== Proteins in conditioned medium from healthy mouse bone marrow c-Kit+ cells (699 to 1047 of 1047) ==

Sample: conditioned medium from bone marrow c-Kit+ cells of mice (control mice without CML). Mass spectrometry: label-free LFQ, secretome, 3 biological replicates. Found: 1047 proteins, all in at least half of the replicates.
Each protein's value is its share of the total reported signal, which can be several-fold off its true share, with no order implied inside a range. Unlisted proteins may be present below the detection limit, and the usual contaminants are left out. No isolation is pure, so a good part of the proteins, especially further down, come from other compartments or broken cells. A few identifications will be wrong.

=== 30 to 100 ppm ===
symbol	description	annotated_in
Aacs	Acetoacetyl-CoA synthetase	cytoplasm and cytosol
Acaca	Acetyl-CoA carboxylase 1	cytoplasm and cytosol
Acot1/Acot2/Acot3	Acyl-coenzyme A thioesterase 1	cytoplasm and cytosol
Actl6a	Actin-like protein 6A	nucleus
Adprs	ADP-ribosylhydrolase ARH3	nucleus and cytoplasm
Ahsa1	Activator of 90 kDa heat shock protein ATPase homolog 1	cytoplasm and cytosol
Aimp1	Aminoacyl tRNA synthase complex-interacting multifunctional protein 1	nucleus and cytoplasm
Akr1c13	Aldo-keto reductase family 1 member C13	
Alad	Delta-aminolevulinic acid dehydratase	cytoplasm and cytosol
Ap1m1	AP-1 complex subunit mu-1	Golgi and cytoplasmic vesicle
App	Amyloid-beta precursor protein	cell membrane and membrane
Ass1	Argininosuccinate synthase	cytoplasm and cytosol
Atg7	Ubiquitin-like modifier-activating enzyme ATG7	cytoplasm and preautophagosomal structure
Atp5f1a	ATP synthase F(1) complex subunit alpha, mitochondrial	mitochondrion and cell membrane
Atp5f1b	ATP synthase F(1) complex catalytic subunit beta, mitochondrial	mitochondrion
Atp6v1h	V-type proton ATPase subunit H	cytoplasmic vesicle and clathrin-coated vesicle membrane
Bax	Apoptosis regulator BAX	mitochondrion and cytoplasm
Caprin1	Caprin-1	cytoplasm and cytoplasmic ribonucleoprotein granule
Cbr1	Carbonyl reductase [NADPH] 1	cytoplasm
Cd37	Leukocyte antigen CD37	cell membrane
Cdk1	Cyclin-dependent kinase 1	nucleus and cytoplasm
Clip1	CAP-Gly domain-containing linker protein 1	cytoplasm and cytoskeleton
Cluh	Clustered mitochondria protein homolog	cytoplasm and cytoplasmic granule
Cmpk1	UMP-CMP kinase	nucleus and cytoplasm
Copg1	Coatomer subunit gamma-1	cytoplasm and cytosol
Crot	Peroxisomal carnitine O-octanoyltransferase	peroxisome
Csk	Tyrosine-protein kinase CSK	cytoplasm and cell membrane
Cstdc5	Cystatin domain containing 5	
Cyfip2	Cytoplasmic FMR1-interacting protein 2	cytoplasm and nucleus
Dctn1	Dynactin subunit 1	cytoplasm and cytoskeleton
Ddx17	Probable ATP-dependent RNA helicase DDX17	nucleus and nucleolus
Ddx5	Probable ATP-dependent RNA helicase DDX5	nucleus and nucleolus
Dek	Protein DEK	nucleus
Dera	Deoxyribose-phosphate aldolase	cytoplasm and cytoplasmic granule
Dip2b	Disco-interacting protein 2 homolog B	cell projection and dendrite
Dnm2	Dynamin-2	cytoplasm and cytoskeleton
Dnmt1	DNA (cytosine-5)-methyltransferase 1	nucleus and cytoplasm
Dpep2	Dipeptidase 2	membrane
Dpp9	Dipeptidyl peptidase 9	cytoplasm and cytosol
Drg1	Developmentally-regulated GTP-binding protein 1	nucleus and cytoplasm
Ear2/Ear1	Eosinophil cationic protein 2	cytoplasmic granule
Ech1	Delta(3,5)-Delta(2,4)-dienoyl-CoA isomerase, mitochondrial	mitochondrion and peroxisome
Eif3k	Eukaryotic translation initiation factor 3 subunit K	nucleus and cytoplasm
Eif4a3	Eukaryotic initiation factor 4A-III	nucleus and cytoplasm
Eif4b	Eukaryotic translation initiation factor 4B	
Eif5	Eukaryotic translation initiation factor 5	cytoplasm
Eif5a	Eukaryotic translation initiation factor 5A-1	cytoplasm and nucleus
Eloc	Elongin-C	nucleus
Epx	Eosinophil peroxidase	cytoplasmic granule
Fcgr2/Fcgr3	Low affinity immunoglobulin gamma Fc region receptor II	cell membrane and cytoplasm
Flii	Protein flightless-1 homolog	nucleus and cytoplasm
Fubp1	Far upstream element-binding protein 1	nucleus
G3bp1	Ras GTPase-activating protein-binding protein 1	cytoplasm and cytosol
Galk1	Galactokinase	
Galns	N-acetylgalactosamine-6-sulfatase	lysosome
Gatd3	Glutamine amidotransferase-like class 1 domain-containing protein 3, mitochondrial	mitochondrion
Gclc	Glutamate--cysteine ligase catalytic subunit	
Glrx3	Glutaredoxin-3	cytoplasm and cytosol
Gmppa	Mannose-1-phosphate guanylyltransferase regulatory subunit alpha	cytoplasm
Gnpda1	Glucosamine-6-phosphate deaminase 1	cytoplasm
Grpel1	GrpE protein homolog 1, mitochondrial	mitochondrion
H2-Ab1	H-2 class II histocompatibility antigen, A-F beta chain	membrane
H2-K1/H2-D1	H-2 class I histocompatibility antigen, K-B alpha chain	membrane
Hdhd2	Haloacid dehalogenase-like hydrolase domain-containing protein 2	
Hibch	3-hydroxyisobutyryl-CoA hydrolase, mitochondrial	mitochondrion
Hist1h2af	Histone H2A type 1-F	nucleus and chromosome
Hmbs	Porphobilinogen deaminase	cytoplasm and cytosol
Hmox2	Heme oxygenase 2	microsome membrane and endoplasmic reticulum
Hnrnpr	Heterogeneous nuclear ribonucleoprotein Q	
Hp1bp3	Heterochromatin protein 1-binding protein 3	nucleus and chromosome
Ilf2	Interleukin enhancer-binding factor 2	nucleus and nucleolus
Ilf3	Interleukin enhancer-binding factor 3	nucleus and nucleolus
Jup	Junction plakoglobin	cell junction and adherens junction
Kctd12	BTB/POZ domain-containing protein KCTD12	presynaptic cell membrane and postsynaptic cell membrane
Lmnb2	Lamin-B2	nucleus
Lypla2	Acyl-protein thioesterase 2	cytoplasm
Magoh/Magohb	Protein mago nashi homolog	nucleus and cytoplasm
Man2c1	Alpha-mannosidase 2C1	cytoplasm
Mapre1	Microtubule-associated protein RP/EB family member 1	cytoplasm and cytoskeleton
Mcm4	DNA replication licensing factor MCM4	nucleus and chromosome
Mcm5	DNA replication licensing factor MCM5	nucleus and chromosome
Mmp13	Collagenase 3	secreted and extracellular space
Mob1a/Mob1b	MOB kinase activator 1A	
Mtpn	Myotrophin	cytoplasm and nucleus
Myl12b/Myl9	Myosin regulatory light chain 12B	
Naa50	N-alpha-acetyltransferase 50	cytoplasm and nucleus
Napsa	Napsin-A	secreted
Ncf2	Neutrophil cytosol factor 2	cytoplasm
Nqo1	NAD(P)H dehydrogenase [quinone] 1	cytoplasm and cytosol
Nrdc	Nardilysin	mitochondrion and cell projection
Nrp2	Neuropilin-2	membrane
Nup93	Nuclear pore complex protein Nup93	nucleus and nuclear pore complex
Oat	Ornithine aminotransferase, mitochondrial	mitochondrion
Parp1	Poly [ADP-ribose] polymerase 1	chromosome and nucleus
Pgm3	Phosphoacetylglucosamine mutase	
Plin3	Perilipin-3	lipid droplet and endosome membrane
Plod3	Multifunctional procollagen lysine hydroxylase and glycosyltransferase LH3	rough endoplasmic reticulum and endoplasmic reticulum
Plrg1	Pleiotropic regulator 1	nucleus
Polr2a	DNA-directed RNA polymerase II subunit RPB1	nucleus and cytoplasm
Ppa1	Inorganic pyrophosphatase	cytoplasm
Ppp1cb	Serine/threonine-protein phosphatase PP1-beta catalytic subunit	cytoplasm and nucleus
Ppp2r2a/Ppp2r2c	Serine/threonine-protein phosphatase 2A 55 kDa regulatory subunit B alpha isoform	
Ppp5c	Serine/threonine-protein phosphatase 5	nucleus and cytoplasm
Prkaca/Prkacb	cAMP-dependent protein kinase catalytic subunit alpha	cytoplasm and cell membrane
Prmt5	Protein arginine N-methyltransferase 5	cytoplasm and nucleus
Psmc1	26S proteasome regulatory subunit 4	cytoplasm and nucleus
Psmd9	26S proteasome non-ATPase regulatory subunit 9	
Psme1	Proteasome activator complex subunit 1	
Ptbp1	Polypyrimidine tract-binding protein 1	nucleus
Ptx3	Pentraxin-related protein PTX3	secreted
Purb	Transcriptional regulator protein Pur-beta	nucleus
Rab14	Ras-related protein Rab-14	recycling endosome and early endosome membrane
Rab5c	Ras-related protein Rab-5C	cell membrane and early endosome membrane
Rac2	Ras-related C3 botulinum toxin substrate 2	cytoplasm and membrane
Rap1b/Rap1a	Ras-related protein Rap-1b	cell membrane and cytoplasm
Rhoa/Rhoc	Transforming protein RhoA	cell membrane and cytoplasm
Rock2	Rho-associated protein kinase 2	cytoplasm and cell membrane
Rpl17	Large ribosomal subunit protein uL22	cytoplasm
Rpl24	Large ribosomal subunit protein eL24	cytoplasm
Rpl34	Large ribosomal subunit protein eL34	cytoplasm and cytosol
Rpl35a	Large ribosomal subunit protein eL33	cytoplasm
Rps28	Small ribosomal subunit protein eS28	cytoplasm and cytosol
Rsu1	Ras suppressor protein 1	
Septin2	Septin-2	cytoplasm and cytoskeleton
Sf3a1	Splicing factor 3A subunit 1	nucleus
Sf3a3	Splicing factor 3A subunit 3	nucleus
Sfpq	Splicing factor, proline- and glutamine-rich	nucleus and cytoplasm
Smarca5	SWI/SNF-related matrix-associated actin-dependent regulator of chromatin subfamily A member 5	nucleus and chromosome
Smc2	Structural maintenance of chromosomes protein 2	nucleus and cytoplasm
Smc4	Structural maintenance of chromosomes protein 4	nucleus and cytoplasm
Snrpd1	Small nuclear ribonucleoprotein Sm D1	cytoplasm and cytosol
Srp14	Signal recognition particle 14 kDa protein	cytoplasm
Ssb	Lupus La protein homolog	nucleus
Stmn1	Stathmin	cytoplasm and cytoskeleton
Stom	Stomatin	cell membrane and cytoplasm
Stxbp2	Syntaxin-binding protein 2	
Sub1	Activated RNA polymerase II transcriptional coactivator p15	nucleus
Sumo1	Small ubiquitin-related modifier 1	nucleus and cytoplasm
Sumo2	Small ubiquitin-related modifier 2	nucleus and pml body
Swap70	Switch-associated protein 70	cytoplasm and cell membrane
Syncrip	Heterogeneous nuclear ribonucleoprotein Q	nucleus and nucleoplasm
Syne1	Nesprin-1	nucleus and cytoplasm
Tbcd	Tubulin-specific chaperone D	cell junction and tight junction
Trim28	Transcription intermediary factor 1-beta	nucleus
Tsg101	Tumor susceptibility gene 101 protein	cytoplasm and early endosome membrane
Tsnax	Translin-associated protein X	cytoplasm and perinuclear region
Txndc12	Thioredoxin domain-containing protein 12	endoplasmic reticulum
Uap1	UDP-N-acetylhexosamine pyrophosphorylase	cytoplasm and cytosol
Ube2k	Ubiquitin-conjugating enzyme E2 K	cytoplasm
Ube2l3	Ubiquitin-conjugating enzyme E2 L3	nucleus and cytoplasm
Ube2v2	Ubiquitin-conjugating enzyme E2 variant 2	
Uchl3/Uchl4	Ubiquitin carboxyl-terminal hydrolase isozyme L3	cytoplasm
Ufc1	Ubiquitin-fold modifier-conjugating enzyme 1	
Vps26a	Vacuolar protein sorting-associated protein 26A	cytoplasm and endosome membrane
Vps29	Vacuolar protein sorting-associated protein 29	cytoplasm and membrane
Vrk1	Serine/threonine-protein kinase VRK1	nucleus and cytoplasm
Zpr1	Zinc finger protein ZPR1	nucleus and cytoplasm

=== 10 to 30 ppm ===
gene	name	annotated_in
Abce1	ATP-binding cassette sub-family E member 1	cytoplasm and mitochondrion
Acp6	Lysophosphatidic acid phosphatase type 6	mitochondrion
Acyp1	Acylphosphatase-1	
Adprh	ADP-ribosylhydrolase ARH1	
Ankfy1	Rabankyrin-5	cytoplasm and endosome membrane
Anpep	Aminopeptidase N	cell membrane
Anxa4	Annexin A4	zymogen granule membrane
Anxa5	Annexin A5	
Ap1s1	AP-1 complex subunit sigma-1A	Golgi and cytoplasmic vesicle membrane
Ap2a1	AP-2 complex subunit alpha-1	cell membrane and membrane
Apaf1	Apoptotic protease-activating factor 1	cytoplasm
Arhgap25/Cdc42bpb	Rho GTPase-activating protein 25	
Bcat2	Branched-chain-amino-acid aminotransferase, mitochondrial	mitochondrion
Bub3	Mitotic checkpoint protein BUB3	nucleus and chromosome
Bzw1	eIF5-mimic protein 2	
Cat	Catalase	peroxisome
Ccdc88b	Coiled-coil domain-containing protein 88B	membrane and cytoplasm
Cdv3	Protein CDV3	cytoplasm
Ces2g	Carboxylic ester hydrolase	
Chd4	Chromodomain-helicase-DNA-binding protein 4	nucleus and cytoplasm
Ckap5	Cytoskeleton-associated protein 5	cytoplasm and cytoskeleton
Cmpk2	UMP-CMP kinase 2, mitochondrial	mitochondrion
Cnpy2	Protein canopy homolog 2	endoplasmic reticulum
Copb1	Coatomer subunit beta	cytoplasm and Golgi
Cops2	COP9 signalosome complex subunit 2	cytoplasm and nucleus
Cops5	COP9 signalosome complex subunit 5	cytoplasm and cytosol
Copz1	Coatomer subunit zeta-1	cytoplasm and Golgi
Cpne2	Copine-2	cytoplasm and nucleus
Cpox	Oxygen-dependent coproporphyrinogen-III oxidase, mitochondrial	mitochondrion
Cstf3	Cleavage stimulation factor subunit 3	nucleus
Cul1	Cullin-1	
Dctn2	Dynactin subunit 2	cytoplasm and cytoskeleton
Dctpp1	dCTP pyrophosphatase 1	cytoplasm and cytosol
Ddx3y/D1Pas1/Ddx3x	ATP-dependent RNA helicase DDX3Y	cytoplasm and nucleus
Ddx6	Probable ATP-dependent RNA helicase DDX6	cytoplasm and p-body
Dnajc9	DnaJ homolog subfamily C member 9	nucleus and cytoplasm
Dync1li1	Cytoplasmic dynein 1 light intermediate chain 1	cytoplasm and chromosome
Eea1	Early endosome antigen 1	cytoplasm and early endosome membrane
Ehd1	EH domain-containing protein 1	recycling endosome membrane and early endosome membrane
Ehd4	EH domain-containing protein 4	early endosome membrane and recycling endosome membrane
Eif1ax/Eif1a	Eukaryotic translation initiation factor 1A, X-chromosomal	cytoplasm
Eif2s3y	Eukaryotic translation initiation factor 2 subunit 3, Y-linked	
Emb	Embigin	cell membrane and synapse
Esyt1	Extended synaptotagmin-1	endoplasmic reticulum and cell membrane
Etfa	Electron transfer flavoprotein subunit alpha, mitochondrial	mitochondrion
Etfb	Electron transfer flavoprotein subunit beta	mitochondrion
Fbp1	Fructose-1,6-bisphosphatase 1	
Fcer1g	High affinity immunoglobulin epsilon receptor subunit gamma	cell membrane
Furin	Furin	Golgi and cell membrane
Galm	Galactose mutarotase	cytoplasm
Gfpt1	Glutamine--fructose-6-phosphate aminotransferase [isomerizing] 1	
Gmfg	Glia maturation factor gamma	
Gng12	Guanine nucleotide-binding protein G(I)/G(S)/G(O) subunit gamma-12	cell membrane
Gpd1l	Glycerol-3-phosphate dehydrogenase 1-like protein	cytoplasm
Gps1	COP9 signalosome complex subunit 1	cytoplasm and nucleus
Gspt1/Gspt2	Eukaryotic peptide chain release factor GTP-binding subunit ERF3A	
Gyg1	Glycogenin-1	cytoplasm and nucleus
Hat1	Histone acetyltransferase type B catalytic subunit	nucleus and mitochondrion
Hdlbp	Vigilin	cytoplasm and nucleus
Hmgcs1	Hydroxymethylglutaryl-CoA synthase, cytoplasmic	cytoplasm
Hmox1	Heme oxygenase 1	endoplasmic reticulum
Hnrnpul1	Heterogeneous nuclear ribonucleoprotein U-like protein 1	nucleus
Iars2	Isoleucine--tRNA ligase, mitochondrial	mitochondrion
Il4i1	L-amino-acid oxidase	secreted and cytoplasmic vesicle
Inpp5d	Phosphatidylinositol 3,4,5-trisphosphate 5-phosphatase 1	cytoplasm and cell membrane
Ipo9	Importin-9	cytoplasm and nucleus
Ist1	IST1 homolog	cytoplasmic vesicle and cytoplasm
Itgax	Integrin alpha-X	membrane
Lgals1	Galectin-1	secreted and extracellular space
Lipg	Endothelial lipase	secreted
Lsm2	U6 snRNA-associated Sm-like protein LSm2	nucleus
Lsm3	U6 snRNA-associated Sm-like protein LSm3	nucleus
Luc7l2	Putative RNA-binding protein Luc7-like 2	nucleus and nucleoplasm
Lypla1	Acyl-protein thioesterase 1	cytoplasm and cell membrane
Man2b2	Epididymis-specific alpha-mannosidase	secreted
Mapkapk2	MAP kinase-activated protein kinase 2	cytoplasm and nucleus
Me2	NAD-dependent malic enzyme, mitochondrial	mitochondrion
Mki67	Proliferation marker protein Ki-67	chromosome and nucleus
Mlec	Malectin	endoplasmic reticulum
Mpst	3-mercaptopyruvate sulfurtransferase	cytoplasm and mitochondrion
Mtap	S-methyl-5'-thioadenosine phosphorylase	cytoplasm and nucleus
Mtmr9	Myotubularin-related protein 9	cytoplasm and cell projection
Mybbp1a	Myb-binding protein 1A	nucleus and nucleolus
Myo1g	Unconventional myosin-Ig	cell membrane and cell projection
Nadk	NAD kinase	
Naxd	ATP-dependent (S)-NAD(P)H-hydrate dehydratase	mitochondrion
Nckap1l	Nck-associated protein 1-like	membrane and cytoplasm
Niban1	Protein Niban 1	cytoplasm and membrane
Nit2	Omega-amidase NIT2	cytoplasm
Nle1	Notchless protein homolog 1	nucleus and nucleolus
Nudt21	Cleavage and polyadenylation specificity factor subunit 5	nucleus and cytoplasm
Nup214	Nuclear pore complex protein Nup214	nucleus and nuclear pore complex
Olfm4	Olfactomedin-4	secreted and extracellular space
Pacsin2	Protein kinase C and casein kinase substrate in neurons protein 2	cytoplasm and cytoskeleton
Pbdc1	Protein PBDC1	
Pdcd10	Programmed cell death protein 10	cytoplasm and Golgi
Pdcd5	Programmed cell death protein 5	
Pdcd6	Programmed cell death protein 6	endoplasmic reticulum and cytoplasmic vesicle
Pfdn1	Prefoldin subunit 1	
Pfdn4	Prefoldin subunit 4	
Pfdn5	Prefoldin subunit 5	nucleus
Pitpnb	Phosphatidylinositol transfer protein beta isoform	Golgi and endoplasmic reticulum
Plcb2	1-phosphatidylinositol 4,5-bisphosphate phosphodiesterase beta-2	
Plscr1	Phospholipid scramblase 1	cell membrane and nucleus
Pmm2	Phosphomannomutase 2	cytoplasm
Polr2e	DNA-directed RNA polymerases I, II, and III subunit RPABC1	nucleus and nucleolus
Ppm1f	Protein phosphatase 1F	
Ppm1g	Protein phosphatase 1G	nucleus and membrane
Ppp2r5d	Serine/threonine-protein phosphatase 2A 56 kDa regulatory subunit	
Ppp6c	Serine/threonine-protein phosphatase 6 catalytic subunit	mitochondrion and cytoplasm
Prcp	Lysosomal Pro-X carboxypeptidase	lysosome
Prkcd	Protein kinase C delta type	cytoplasm and perinuclear region
Prmt3	Protein arginine N-methyltransferase 3	cytoplasm and cytosol
Prps1/Prps2	Ribose-phosphate pyrophosphokinase 1	
Psmd8	26S proteasome non-ATPase regulatory subunit 8	
Psmg1	Proteasome assembly chaperone 1	cytoplasm and endoplasmic reticulum
Puf60	Poly(U)-binding-splicing factor PUF60	nucleus
Pura	Transcriptional activator protein Pur-alpha	nucleus
Q91V76	Ester hydrolase C11orf54 homolog	nucleus and cytoplasm
Rab1b	Ras-related protein Rab-1B	cytoplasm and membrane
Rab2a	Ras-related protein Rab-2A	endoplasmic reticulum and melanosome
Rad23b	UV excision repair protein RAD23 homolog B	nucleus and cytoplasm
Rap1gds1	Rap1 GTPase-GDP dissociation stimulator 1	cytoplasm and cytosol
Rbm39	RNA-binding protein 39	nucleus
Rcsd1	CapZ-interacting protein	
Rhog	Rho-related GTP-binding protein RhoG	cell membrane
Rpl21	Large ribosomal subunit protein eL21	cytoplasm and cytosol
Rpl23	Large ribosomal subunit protein uL14	cytoplasm
Rprd1b	Regulation of nuclear pre-mRNA domain-containing protein 1B	nucleus
Rrm2	Ribonucleoside-diphosphate reductase subunit M2	cytoplasm and nucleus
Rtcb	RNA-splicing ligase RtcB homolog	nucleus and cytoplasm
Sbds	Ribosome maturation protein SBDS	cytoplasm and nucleus
Scp2	Sterol carrier protein 2	cytoplasm and peroxisome
Sdha	Succinate dehydrogenase [ubiquinone] flavoprotein subunit, mitochondrial	mitochondrion
Sec22b	Vesicle-trafficking protein SEC22b	endoplasmic reticulum and Golgi
Setd3	Actin-histidine N-methyltransferase	cytoplasm and nucleus
Sh3bgrl	Adapter Sh3bgrl	cytoplasm and cytosol
Slc1a5	Neutral amino acid transporter B(0)	cell membrane and melanosome
Slc7a5	Large neutral amino acids transporter small subunit 1	apical cell membrane and cell membrane
Smu1	WD40 repeat-containing protein SMU1	cytoplasm and nucleus
Snrpb/Snrpn	Small nuclear ribonucleoprotein-associated protein B	cytoplasm and cytosol
Snrpg	Small nuclear ribonucleoprotein G	cytoplasm and cytosol
Snu13	NHP2-like protein 1	nucleus and nucleolus
Snx1	Sorting nexin-1	endosome membrane and Golgi
Spr	Sepiapterin reductase	cytoplasm
Srrt	Serrate RNA effector molecule homolog	nucleus and nucleoplasm
Stat5b/Stat5a	Signal transducer and activator of transcription 5B	cytoplasm and nucleus
Stx7	Syntaxin-7	early endosome membrane
Tcea1	Transcription elongation factor A protein 1	nucleus
Tmod3	Tropomodulin-3	cytoplasm and cytoskeleton
Trappc3	Trafficking protein particle complex subunit 3	Golgi and endoplasmic reticulum
Trnt1	CCA tRNA nucleotidyltransferase 1, mitochondrial	mitochondrion and cytoplasm
Tst	Thiosulfate sulfurtransferase	mitochondrion
Ttyh3	Protein tweety homolog 3	cell membrane
Twf1	Twinfilin-1	cytoplasm and cytoskeleton
Txndc17	Thioredoxin domain-containing protein 17	cytoplasm
Txndc5	Thioredoxin domain-containing protein 5	endoplasmic reticulum
Ube2g1	Ubiquitin-conjugating enzyme E2 G1	
Ube3a	Ubiquitin-protein ligase E3A	cytoplasm and nucleus
Uchl5	Ubiquitin carboxyl-terminal hydrolase isozyme L5	cytoplasm and nucleus
Umps	Uridine 5'-monophosphate synthase	
Vcan	Versican core protein	secreted and extracellular space
Vps26b	Vacuolar protein sorting-associated protein 26B	cytoplasm and membrane
Vps4b	Vacuolar protein sorting-associated protein 4B	late endosome membrane
Wdr82	WD repeat-containing protein 82	nucleus and chromosome
Zbtb8os	Protein archease	
Zyx	Zyxin	cytoplasm and cytoskeleton

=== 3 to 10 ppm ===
gene_name	protein_name	annotated_in
Ado	2-aminoethanethiol dioxygenase	
Atp6ap2	Renin receptor	endoplasmic reticulum and lysosome
Dkc1	H/ACA ribonucleoprotein complex subunit DKC1	nucleus and nucleolus
Dtd1	D-aminoacyl-tRNA deacylase 1	nucleus and cytoplasm
Ecpas	Proteasome adapter and scaffold protein ECM29	endoplasmic reticulum and endosome
Eif2b3	Translation initiation factor eIF2B subunit gamma	
Eif3j1/Eif3j2	Eukaryotic translation initiation factor 3 subunit J-A	cytoplasm
Ethe1	Persulfide dioxygenase ETHE1, mitochondrial	cytoplasm and nucleus
Exosc8	Exosome complex component RRP43	cytoplasm and nucleus
Flot1	Flotillin-1	cell membrane and endosome
Get4	Golgi to ER traffic protein 4 homolog	cytoplasm and cytosol
Hpf1	Histone PARylation factor 1	chromosome and nucleus
Inpp1	Inositol polyphosphate 1-phosphatase	
Krt8	Keratin, type II cytoskeletal 8	cytoplasm and nucleus
Macf1	Microtubule-actin cross-linking factor 1, isoforms 1/2/3/4	cytoplasm and cytoskeleton
Naga	Alpha-N-acetylgalactosaminidase	lysosome
Olr1	Oxidized low-density lipoprotein receptor 1	cell membrane and membrane raft
Ppm1b/Ppm1a	Protein phosphatase 1B	cytoplasm and cytosol
Prkar1a	cAMP-dependent protein kinase type I-alpha regulatory subunit	cell membrane
Qtrt1	Queuine tRNA-ribosyltransferase catalytic subunit 1	cytoplasm and mitochondrion
Slc16a1	Monocarboxylate transporter 1	cell membrane and basolateral cell membrane
Timp2	Metalloproteinase inhibitor 2	secreted
Tiprl	TIP41-like protein	cytoplasm
Ufd1	Ubiquitin recognition factor in ER-associated degradation protein 1	nucleus and cytoplasm
Wdr12	Ribosome biogenesis protein WDR12	nucleus and nucleolus